MMP1302 Selenium-binding protein, Methanococcus maripaludis

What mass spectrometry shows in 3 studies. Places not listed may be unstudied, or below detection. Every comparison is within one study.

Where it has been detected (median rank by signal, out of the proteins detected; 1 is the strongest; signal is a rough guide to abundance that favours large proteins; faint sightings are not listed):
- cultured cells (Methanococcus maripaludis with Desulfovibrio vulgaris)	no. 59 of 3000 (1 study)
- cultured cells	no. 210 of 730 (3 studies, 190 to 270)

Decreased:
- syntrophic coculture of Methanococcus maripaludis and Desulfovibrio vulgaris | HR2 coculture sample 1000 vs ancestral coculture | 2.1× (n=5)